== pyk-1, Pyruvate kinase, Caenorhabditis elegans ==

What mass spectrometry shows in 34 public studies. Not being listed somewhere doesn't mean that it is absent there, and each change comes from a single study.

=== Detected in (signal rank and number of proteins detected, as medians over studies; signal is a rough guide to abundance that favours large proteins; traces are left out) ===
- dauer larva: #66 of 3100 (1 study)
- embryo: #120 of 1900 (1 study)
- whole animal: #180 of 4300 (5 studies, 63 to 280)
- larva: #160 of 3300 (1 study)
- whole body: #170 of 1800 (9 studies, middle half 160 to 220)
- gonad: #210 of 2500 (1 study)
- whole organism: #260 of 3800 (7 studies, 170 to 390)
- young adult: #260 of 3000 (4 studies, 100 to 350)
- germline: #130 of 720 (1 study)
- L4 larva: #220 of 1700 (1 study)
- adult worm: #330 of 2100 (1 study)
- intestine: #350 of 2100 (1 study)
- whole worm: #310 of 1400 (1 study)
- whole body (Caenorhabditis elegans with Salmonella enterica): #160 of 320 (1 study)

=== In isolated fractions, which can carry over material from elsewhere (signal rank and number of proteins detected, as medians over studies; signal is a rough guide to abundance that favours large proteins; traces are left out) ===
- whole-animal lysate, insoluble fraction: #52 of 2700 (1 study)
- whole-animal lysate, soluble fraction: #99 of 4000 (1 study)
- whole animal, insoluble fraction: #130 of 3900 (1 study)
- whole animal, polysomes: #310 of 2900 (1 study)

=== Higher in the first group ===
- adult day 5 vs adult day 1 — single whole adult Caenorhabditis elegans worms — 1.6× (n=11)

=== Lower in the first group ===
- adult day 10 vs adult day 5 — single whole adult Caenorhabditis elegans worms — 1.8× (n=10)
- day 6 vs day 0, wild type — insoluble protein aggregates from Caenorhabditis elegans — 2.1× (n=3)
- added Hsp16.2 vs no added chaperone — insoluble fraction of lysate from non-synchronized hsp-17 deletion Caenorhabditis elegans heated at 37 °C — 1.5× (n=4)
- daf-2(e1370) vs wild type, both at day 15 of adulthood — whole adult C. elegans worms — 1.5× (n=4)
- 200 µg/mL silica nanoparticles vs water mock control — whole 4-day-old adult Caenorhabditis elegans EG1285 unc-47p::GFP GABAergic reporter worms — 1.7× (n=6)

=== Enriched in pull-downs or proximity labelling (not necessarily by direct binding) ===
- TurboID::PRG-1 pull-down vs TurboID::PIE-1 3'UTR control — TurboID proximity-labelling pull-downs from adult Caenorhabditis elegans — 2.8× (n=3)